**Proteome of small extracellular vesicles from fresh human breast milk collected before exercise (rows 1–190 of 2281)**

Breast milk was collected from postpartum women before an acute bout of exercise. Small extracellular vesicles were isolated from the milk immediately, without freezing or skimming first. These vesicles are secreted by mammary epithelial and other cells and carry proteins that may be delivered to the infant.

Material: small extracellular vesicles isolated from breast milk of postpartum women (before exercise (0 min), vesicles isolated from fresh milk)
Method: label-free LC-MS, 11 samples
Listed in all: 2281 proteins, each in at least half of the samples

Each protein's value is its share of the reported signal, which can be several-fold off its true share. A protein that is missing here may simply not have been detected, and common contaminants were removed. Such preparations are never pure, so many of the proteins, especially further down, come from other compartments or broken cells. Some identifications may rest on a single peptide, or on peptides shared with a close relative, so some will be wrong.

Gene	Accession	Description	Amount (%)	Usual location
CSN1S1	P47710	Alpha-S1-casein	22	secreted
CSN2	P05814	Beta-casein	17	secreted
CEL	P19835	Bile salt-activated lipase	7.8	secreted
MFGE8	Q08431	Lactadherin	4.8	membrane and secreted
ACTB	P60709	Actin, cytoplasmic 1	4.1	cytoplasm and cytoskeleton
XDH	P47989	Xanthine dehydrogenase/oxidase	3.2	cytoplasm and peroxisome
BTN1A1	Q13410	Butyrophilin subfamily 1 member A1	2.6	membrane and secreted
FABP3	P05413	Fatty acid-binding protein, heart	2.6	cytoplasm
FASN	P49327	Fatty acid synthase	2	cytoplasm and melanosome
CSN3	P07498	Kappa-casein	1.3	secreted
MSN	P26038	Moesin	1.1	cell membrane and cytoplasm
AP1B1	Q10567	AP-1 complex subunit beta-1	1.1	Golgi and cytoplasmic vesicle
MUC1	P15941	Mucin-1	1.1	apical cell membrane and secreted
AKAP12	Q02952	A-kinase anchor protein 12	0.9	cytoplasm and cell cortex
EZR	P15311	Ezrin	0.72	apical cell membrane and cell projection
CD36	P16671	Platelet glycoprotein 4	0.62	cell membrane and membrane raft
APOE	P02649	Apolipoprotein E	0.6	secreted and extracellular space
CLU	P10909	Clusterin	0.59	secreted and cytoplasm
HSPA8	P11142	Heat shock cognate 71 kDa protein	0.57	cytoplasm and melanosome
NHERF1	O14745	Na(+)/H(+) exchange regulatory cofactor NHE-RF1	0.53	cytoplasm and apical cell membrane
ENO1	P06733	Alpha-enolase	0.5	cytoplasm and cell membrane
SOSTDC1	Q6X4U4	Sclerostin domain-containing protein 1	0.43	secreted
CD14	P08571	Monocyte differentiation antigen CD14	0.34	cell membrane and secreted
CLIC1	O00299	Chloride intracellular channel protein 1	0.32	nucleus and cytoplasm
LPL	P06858	Lipoprotein lipase	0.32	cell membrane and secreted
EEF1A1	P68104	Elongation factor 1-alpha 1	0.32	cytoplasm and nucleus
UBB	P0CG47	Polyubiquitin-B	0.3	cytoplasm and nucleus
LTF	P02788	Lactotransferrin	0.3	secreted and cytoplasmic granule
UGP2	Q16851	UTP--glucose-1-phosphate uridylyltransferase	0.29	cytoplasm
LYZ	P61626	Lysozyme C	0.28	secreted
GAPDH	P04406	Glyceraldehyde-3-phosphate dehydrogenase	0.27	cytoplasm and cytosol
PDCD6IP	Q8WUM4	Programmed cell death 6-interacting protein	0.25	cytoplasm and cytosol
STOM	P27105	Stomatin	0.25	cell membrane and cytoplasm
IQGAP1	P46940	Ras GTPase-activating-like protein IQGAP1	0.24	cell membrane and nucleus
CHRDL2	Q6WN34	Chordin-like protein 2	0.24	secreted and cytoplasm
SDCBP	O00560	Syntenin-1	0.22	cell junction and focal adhesion
MUC4	Q99102	Mucin-4	0.22	cell membrane and secreted
PTHLH	P12272	Parathyroid hormone-related protein	0.21	secreted and cytoplasm
PEBP1	P30086	Phosphatidylethanolamine-binding protein 1	0.21	cytoplasm
RDX	P35241	Radixin	0.2	cell membrane and cytoplasm
PPIA	P62937	Peptidyl-prolyl cis-trans isomerase A	0.19	cytoplasm and secreted
ACTN4	O43707	Alpha-actinin-4	0.18	nucleus and cytoplasm
CNDP2	Q96KP4	Cytosolic non-specific dipeptidase	0.18	cytoplasm
APOA1	P02647	Apolipoprotein A-I	0.18	secreted
ANGPTL4	Q9BY76	Angiopoietin-related protein 4	0.16	secreted and extracellular space
PODXL	O00592	Podocalyxin	0.16	apical cell membrane and cell projection
ALDOA	P04075	Fructose-bisphosphate aldolase A	0.15	cytoplasm and myofibril
EHD4	Q9H223	EH domain-containing protein 4	0.15	early endosome membrane and recycling endosome membrane
LALBA	P00709	Alpha-lactalbumin	0.15	secreted
FLNB	O75369	Filamin-B	0.15	cytoplasm and cell cortex
PLIN2	Q99541	Perilipin-2	0.14	membrane and lipid droplet
ABCG2	Q9UNQ0	Broad substrate specificity ATP-binding cassette transporter ABCG2	0.14	cell membrane and apical cell membrane
ANXA2	P07355	Annexin A2	0.14	secreted and extracellular space
IQGAP2	Q13576	Ras GTPase-activating-like protein IQGAP2	0.13	
YWHAE	P62258	14-3-3 protein epsilon	0.13	nucleus and cytoplasm
ANXA6	P08133	Annexin A6	0.12	cytoplasm and melanosome
CFL1	P23528	Cofilin-1	0.12	nucleus and cytoplasm
GDI2	P50395	Rab GDP dissociation inhibitor beta	0.12	cytoplasm and membrane
YWHAZ	P63104	14-3-3 protein zeta/delta	0.12	cytoplasm and melanosome
PGK1	P00558	Phosphoglycerate kinase 1	0.12	cytoplasm and cytosol
LDHB	P07195	L-lactate dehydrogenase B chain	0.11	cytoplasm and mitochondrion
PLIN3	O60664	Perilipin-3	0.11	lipid droplet and endosome membrane
SELENBP1	Q13228	Methanethiol oxidase	0.11	nucleus and cytoplasm
ARHGAP18	Q8N392	Rho GTPase-activating protein 18	0.11	cytoplasm
NIBAN2	Q96TA1	Protein Niban 2	0.1	cytoplasm and cytosol
STXBP2	Q15833	Syntaxin-binding protein 2	0.1	
MYO1C	O00159	Unconventional myosin-Ic	0.1	cytoplasm and nucleus
NHERF2	Q15599	Na(+)/H(+) exchange regulatory cofactor NHE-RF2	0.1	endomembrane system and nucleus
WDR1	O75083	WD repeat-containing protein 1	0.097	cytoplasm and cytoskeleton
TPI1	P60174	Triosephosphate isomerase	0.096	cytoplasm
GANAB	Q14697	Neutral alpha-glucosidase AB	0.096	endoplasmic reticulum and Golgi
PRDX5	P30044	Peroxiredoxin-5, mitochondrial	0.095	mitochondrion and cytoplasm
PFN1	P07737	Profilin-1	0.094	cytoplasm and cytoskeleton
EEF2	P13639	Elongation factor 2	0.093	cytoplasm and nucleus
ACTN1	P12814	Alpha-actinin-1	0.092	cytoplasm and cytoskeleton
EHD1	Q9H4M9	EH domain-containing protein 1	0.091	recycling endosome membrane and early endosome membrane
RAB1A	P62820	Ras-related protein Rab-1A	0.09	Golgi and endoplasmic reticulum
MYO6	Q9UM54	Unconventional myosin-VI	0.09	Golgi and nucleus
BAIAP2	Q9UQB8	BAR/IMD domain-containing adapter protein 2	0.09	cytoplasm and membrane
MYOF	Q9NZM1	Myoferlin	0.089	cell membrane and nucleus
GPRC5B	Q9NZH0	G-protein coupled receptor family C group 5 member B	0.089	cell membrane and cytoplasmic vesicle membrane
IDH1	O75874	Isocitrate dehydrogenase [NADP] cytoplasmic	0.088	cytoplasm and cytosol
IGHA1	P01876	Immunoglobulin heavy constant alpha 1	0.088	secreted and cell membrane
FOLR1	P15328	Folate receptor alpha	0.087	cell membrane and apical cell membrane
GLIPR2	Q9H4G4	Golgi-associated plant pathogenesis-related protein 1	0.085	Golgi
AKR1A1	P14550	Aldo-keto reductase family 1 member A1	0.081	cytoplasm and cytosol
NAMPT	P43490	Nicotinamide phosphoribosyltransferase	0.08	nucleus and cytoplasm
PRDX1	Q06830	Peroxiredoxin-1	0.078	cytoplasm and melanosome
CLIC4	Q9Y696	Chloride intracellular channel protein 4	0.077	cytoplasm and cytoskeleton
PGM1	P36871	Phosphoglucomutase-1	0.077	cytoplasm
ANXA5	P08758	Annexin A5	0.077	
CD59	P13987	CD59 glycoprotein	0.075	cell membrane and secreted
ALDH9A1	P49189	4-trimethylaminobutyraldehyde dehydrogenase	0.075	cytoplasm and cytosol
CD81	P60033	CD81 antigen	0.072	cell membrane and basolateral cell membrane
HSPB1	P04792	Heat shock protein beta-1	0.071	cytoplasm and nucleus
HSPA1B	P0DMV9	Heat shock 70 kDa protein 1B	0.069	cytoplasm and cytoskeleton
CDC42	P60953	Cell division control protein 42 homolog	0.069	cell membrane and cytoplasm
ACO1	P21399	Cytoplasmic aconitate hydratase	0.067	cytoplasm and cytosol
ARF3	P61204	ADP-ribosylation factor 3	0.066	Golgi and cytoplasm
TPM4	P67936	Tropomyosin alpha-4 chain	0.066	cytoplasm and cytoskeleton
HSP90AA1	P07900	Heat shock protein HSP 90-alpha	0.065	nucleus and cytoplasm
P4HB	P07237	Protein disulfide-isomerase	0.064	endoplasmic reticulum and melanosome
TNFSF10	P50591	Tumor necrosis factor ligand superfamily member 10	0.064	cell membrane and secreted
CIB1	Q99828	Calcium and integrin-binding protein 1	0.064	membrane and cell membrane
APOA4	P06727	Apolipoprotein A-IV	0.061	secreted
DPYSL2	Q16555	Dihydropyrimidinase-related protein 2	0.061	cytoplasm and cytosol
EPS8L2	Q9H6S3	Epidermal growth factor receptor kinase substrate 8-like protein 2	0.06	cytoplasm and cell projection
PARK7	Q99497	Parkinson disease protein 7	0.059	cell membrane and cytoplasm
STX3	Q13277	Syntaxin-3	0.058	apical cell membrane and nucleus
TLR2	O60603	Toll-like receptor 2	0.057	membrane and cytoplasmic vesicle
TKT	P29401	Transketolase	0.057	
RHOA	P61586	Transforming protein RhoA	0.056	cell membrane and cytoplasm
PACSIN3	Q9UKS6	Protein kinase C and casein kinase substrate in neurons protein 3	0.055	cytoplasm and cell membrane
RAP1B	P61224	Ras-related protein Rap-1b	0.054	cell membrane and cytoplasm
VPS4B	O75351	Vacuolar protein sorting-associated protein 4B	0.054	late endosome membrane
ARL1	P40616	ADP-ribosylation factor-like protein 1	0.054	Golgi and membrane
MDH1	P40925	Malate dehydrogenase, cytoplasmic	0.053	cytoplasm and cytosol
PRDX6	P30041	Peroxiredoxin-6	0.053	cytoplasm and lysosome
C3	P01024	Complement C3	0.053	secreted and cell surface
PKM	P14618	Pyruvate kinase PKM	0.053	cytoplasm and nucleus
RAC1	P63000	Ras-related C3 botulinum toxin substrate 1	0.052	cell membrane and melanosome
GNB2	P62879	Guanine nucleotide-binding protein G(I)/G(S)/G(T) subunit beta-2	0.051	cytoplasm and perinuclear region
HSPA5	P11021	Endoplasmic reticulum chaperone BiP	0.05	endoplasmic reticulum and melanosome
NPNT	Q6UXI9	Nephronectin	0.05	secreted and extracellular space
RAB18	Q9NP72	Ras-related protein Rab-18	0.05	endoplasmic reticulum and Golgi
RAB7A	P51149	Ras-related protein Rab-7a	0.05	cytoplasmic vesicle and phagosome membrane
LPO	P22079	Lactoperoxidase	0.05	secreted and cytoplasm
RAB11B	Q15907	Ras-related protein Rab-11B	0.05	recycling endosome membrane and cytoplasmic vesicle
CALM1	P0DP23	Calmodulin-1	0.049	cytoplasm and cytoskeleton
PROM2	Q8N271	Prominin-2	0.048	apical cell membrane and basolateral cell membrane
CD9	P21926	CD9 antigen	0.048	cell membrane and membrane
SLK	Q9H2G2	STE20-like serine/threonine-protein kinase	0.048	cytoplasm
SLC34A2	O95436	Sodium-dependent phosphate transport protein 2B	0.048	apical cell membrane
TNFRSF11B	O00300	Tumor necrosis factor receptor superfamily member 11B	0.047	secreted
ATP2B2	Q01814	Plasma membrane calcium-transporting ATPase 2	0.047	cell membrane and synapse
CHMP1B	Q7LBR1	Charged multivesicular body protein 1b	0.047	cytoplasm and cytosol
ARHGDIA	P52565	Rho GDP-dissociation inhibitor 1	0.046	cytoplasm
DYNC1H1	Q14204	Cytoplasmic dynein 1 heavy chain 1	0.046	cytoplasm and cytoskeleton
LYN	P07948	Tyrosine-protein kinase Lyn	0.045	cell membrane and nucleus
ANPEP	P15144	Aminopeptidase N	0.045	cell membrane
YWHAH	Q04917	14-3-3 protein eta	0.044	
CNP	P09543	2',3'-cyclic-nucleotide 3'-phosphodiesterase	0.044	membrane and melanosome
FGG	P02679	Fibrinogen gamma chain	0.044	secreted
CACNA2D1	P54289	Voltage-dependent calcium channel subunit alpha-2/delta-1	0.042	membrane and cell membrane
DSP	P15924	Desmoplakin	0.042	cell junction and desmosome
PIGR	P01833	Polymeric immunoglobulin receptor	0.041	cell membrane and secreted
YWHAB	P31946	14-3-3 protein beta/alpha	0.041	cytoplasm and melanosome
HAPLN3	Q96S86	Hyaluronan and proteoglycan link protein 3	0.041	secreted and extracellular space
GNA11	P29992	Guanine nucleotide-binding protein subunit alpha-11	0.041	cell membrane and cytoplasm
FGA	P02671	Fibrinogen alpha chain	0.041	secreted
LAP3	P28838	Cytosol aminopeptidase	0.041	cytoplasm
SMPDL3B	Q92485	Acid sphingomyelinase-like phosphodiesterase 3b	0.04	secreted and cell membrane
AKR1C3	P42330	Aldo-keto reductase family 1 member C3	0.04	cytoplasm
ALDH1L1	O75891	Cytosolic 10-formyltetrahydrofolate dehydrogenase	0.04	cytoplasm and cytosol
CSTB	P04080	Cystatin-B	0.04	cytoplasm and nucleus
GIPC1	O14908	PDZ domain-containing protein GIPC1	0.039	cytoplasm and membrane
C4B	P0C0L5	Complement C4-B	0.039	secreted and synapse
NUCB1	Q02818	Nucleobindin-1	0.038	Golgi and cytoplasm
CAB39	Q9Y376	Calcium-binding protein 39	0.038	cytoplasm
CHMP4B	Q9H444	Charged multivesicular body protein 4b	0.038	cytoplasm and cytosol
GGT1	P19440	Glutathione hydrolase 1 proenzyme	0.038	cell membrane
B4GALT1	P15291	Beta-1,4-galactosyltransferase 1	0.037	Golgi and cell membrane
VAT1	Q99536	Synaptic vesicle membrane protein VAT-1 homolog	0.037	cytoplasm and mitochondrion
MYL6	P60660	Myosin light polypeptide 6	0.037	
PGAM1	P18669	Phosphoglycerate mutase 1	0.037	
BROX	Q5VW32	BRO1 domain-containing protein BROX	0.037	nucleus
CMPK1	P30085	UMP-CMP kinase	0.036	nucleus and cytoplasm
PDXK	O00764	Pyridoxal kinase	0.036	cytoplasm and cytosol
CAPZB	P47756	F-actin-capping protein subunit beta	0.035	cytoplasm and cytoskeleton
AKR7A2	O43488	Aflatoxin B1 aldehyde reductase member 2	0.035	mitochondrion and Golgi
PGD	P52209	6-phosphogluconate dehydrogenase, decarboxylating	0.035	cytoplasm
MYH9	P35579	Myosin-9	0.034	cytoplasm and cytoskeleton
FGB	P02675	Fibrinogen beta chain	0.034	secreted
CHMP2A	O43633	Charged multivesicular body protein 2a	0.034	late endosome membrane and nucleus
GFPT1	Q06210	Glutamine--fructose-6-phosphate aminotransferase [isomerizing] 1	0.034	
CYFIP1	Q7L576	Cytoplasmic FMR1-interacting protein 1	0.033	cytoplasm and perinuclear region
RALA	P11233	Ras-related protein Ral-A	0.032	cell membrane and cleavage furrow
SNAP23	O00161	Synaptosomal-associated protein 23	0.032	cell membrane and synapse
GALE	Q14376	UDP-glucose 4-epimerase	0.032	
SPP1	P10451	Osteopontin	0.032	secreted
DCXR	Q7Z4W1	L-xylulose reductase	0.032	membrane
LGALS3BP	Q08380	Galectin-3-binding protein	0.031	secreted and extracellular space
NUCB2	P80303	Nucleobindin-2	0.031	Golgi and membrane
MYO1D	O94832	Unconventional myosin-Id	0.031	cytoplasm and perikaryon
LSR	Q86X29	Lipolysis-stimulated lipoprotein receptor	0.03	cell membrane and cell junction
ZG16B	Q96DA0	Pancreatic adenocarcinoma up-regulated factor	0.03	secreted and cytoplasm
RNPEP	Q9H4A4	Aminopeptidase B	0.03	secreted
RALB	P11234	Ras-related protein Ral-B	0.03	cell membrane and midbody
PDIA3	P30101	Protein disulfide-isomerase A3	0.03	endoplasmic reticulum and melanosome
PACSIN2	Q9UNF0	Protein kinase C and casein kinase substrate in neurons protein 2	0.03	cytoplasm and cytoskeleton

Caseins and the lipolytic enzyme bile salt-activated lipase lead the list. Proteins of the milk fat globule membrane (butyrophilin BTN1A1, xanthine dehydrogenase, lactadherin, mucin-1 and CD36) rank near the top, so vesicle preparations from whole milk likely carry abundant co-isolated milk proteins and fat globule membrane material. Classic vesicle-associated proteins such as ALIX (PDCD6IP), syntenin-1 and flotillin-2 are also detected.